# Centrosomal protein 43 L homeolog isoform X1 (cep43.L) in Xenopus laevis [A0A8J0V8S9]

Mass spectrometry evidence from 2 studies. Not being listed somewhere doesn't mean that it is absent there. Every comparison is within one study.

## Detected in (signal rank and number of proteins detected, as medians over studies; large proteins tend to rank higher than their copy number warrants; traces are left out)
oocytes	rank 2900 of 5100 (1 study)

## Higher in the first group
Xenopus laevis A6-MCI kidney epithelial cells (inducible Multicilin) | dexamethasone (48 h) vs not induced | 4.2x (n=3)
Xenopus laevis A6-MCI kidney epithelial cells (inducible Multicilin) | dexamethasone (72 h) vs not induced | 4.4x (n=3)